== Ppp1cc – Serine/threonine-protein phosphatase PP1-gamma catalytic subunit in Rattus norvegicus ==

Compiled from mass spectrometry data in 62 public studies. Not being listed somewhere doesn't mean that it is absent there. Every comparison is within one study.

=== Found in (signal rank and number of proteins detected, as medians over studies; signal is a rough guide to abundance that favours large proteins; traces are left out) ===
* testis [#490 of 3000 (4 studies, 450 to 710)]
* NR8383 macrophages [#460 of 1300 (1 study)]
* retina [#350 of 690 (1 study)]
* cerebral cortex [#840 of 3900 (1 study)]
* spinal cord [#980 of 4900 (3 studies, 470 to 2200)]
* heart primordium [#1200 of 7200 (1 study)]
* primitive heart tube [#1300 of 7100 (1 study)]
* trigeminal ganglion [#1100 of 4800 (1 study)]
* NR8383 cells [#1400 of 6000 (1 study)]
* INS-1E cells [#1900 of 10000 (1 study)]
* brain [#1100 of 3300 (8 studies, middle half 770 to 1600)]
* kidney tubules [#1500 of 5900 (1 study)]
* glomerulus [#1600 of 6200 (1 study)]
* kidney [#1300 of 4000 (6 studies, 670 to 2400)]
* heart [#1400 of 4400 (5 studies, 510 to 2300)]
* INS-1 832/13 cells [#1200 of 3200 (1 study)]
* bone marrow mesenchymal stromal cells [#1800 of 7300 (1 study)]
* spinal dorsal horn [#930 of 1700 (1 study)]
* cultured neuronal cells [#1900 of 6300 (1 study)]
* cortical neurons [#1400 of 3300 (2 studies, 1100 to 1700)]
* atrial cardiomyocytes [#1700 of 4400 (1 study)]
* liver [#1700 of 4100 (3 studies, 650 to 2100)]
* spleen [#1300 of 2600 (1 study)]
* hippocampus [#1700 of 4000 (8 studies, middle half 1300 to 2000)]
* spermatids [#1800 of 4200 (1 study)]
* heart left ventricle [#1800 of 3900 (1 study)]
* medial prefrontal cortex [#2000 of 4500 (1 study)]
* INS-1 cells [#2100 of 5000 (1 study)]
* medial amygdala [#2100 of 4500 (1 study)]
* PC12 cells [#1900 of 3700 (2 studies, 1500 to 2200)]
* lung [#2200 of 5100 (3 studies, 1300 to 2300)]
* neocortex [#1800 of 3300 (1 study)]
* cardiac fibroblasts [#1700 of 2800 (1 study)]
* spermatocytes [#2300 of 4300 (1 study)]
* cardiomyocytes [#2000 of 3500 (2 studies, 1800 to 2300)]
* skeletal muscle [#2100 of 3400 (1 study)]
* left atrium [#2800 of 5600 (1 study)]
* right atrium [#2900 of 5700 (1 study)]
* thymus [#2400 of 3800 (1 study)]
* astrocytes [#2400 of 3700 (1 study)]
* frontal cortex [#3300 of 6700 (1 study)]
* left ventricle [#3000 of 5400 (1 study)]
* right ventricle [#3100 of 5300 (1 study)]
* cerebellum molecular layer [#3400 of 5100 (1 study)]
* cerebellar white matter [#3300 of 4900 (1 study)]

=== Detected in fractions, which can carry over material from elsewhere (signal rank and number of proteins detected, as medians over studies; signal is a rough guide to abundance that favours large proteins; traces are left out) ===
* spermatids, manchette [#230 of 1700 (1 study)]
* INS-1E cells, nucleus [#760 of 9300 (1 study)]
* forebrain, nucleus [#260 of 850 (1 study)]
* INS-1E cells, cytoplasm [#1200 of 6800 (1 study)]
* INS-1E cells, membranes [#2100 of 9300 (1 study)]

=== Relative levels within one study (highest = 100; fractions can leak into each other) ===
* testis 100, brain 58, lung 15, spleen 14, down to liver 5
* testis 100, skeletal muscle 21, kidney 20, lung 19
* fractions of INS-1E cells: nucleus 100, cytoplasm 44, whole 24, membranes 19

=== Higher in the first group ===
* 1 day of differentiation vs undifferentiated myoblasts — membrane-enriched fraction of rat L6 myoblast cell line differentiated into myotubes — 1.3× (n=3)
* 3 days of differentiation vs undifferentiated myoblasts — membrane-enriched fraction of rat L6 myoblast cell line differentiated into myotubes — 1.4× (n=3)
* 7-day myotubes vs undifferentiated myoblasts — membrane-enriched fraction of rat L6 myoblast cell line differentiated into myotubes — 1.5× (n=3)

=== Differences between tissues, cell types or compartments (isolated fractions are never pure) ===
* synaptic vesicle fraction vs synaptosome fraction — Rattus norvegicus brain — 3× lower (n=3)
* defect callus with scaffold vs contralateral bone, diabetic rats, 21 days — femoral bone tissue of rats — 1.7× lower (n=4)
* membrane fraction vs total lysate — Rattus norvegicus INS-1E cells — 1.5× lower (n=3)
* nucleus vs total lysate — Rattus norvegicus INS-1E cells — 4× higher (n=3)
* liver vs brain — Rattus norvegicus — 13× lower (n=8, technical repeats)
* testis vs liver, both fresh frozen — Rattus norvegicus — 13× higher (n=4)
* testis vs kidney — Rattus norvegicus — 5× higher (n=4)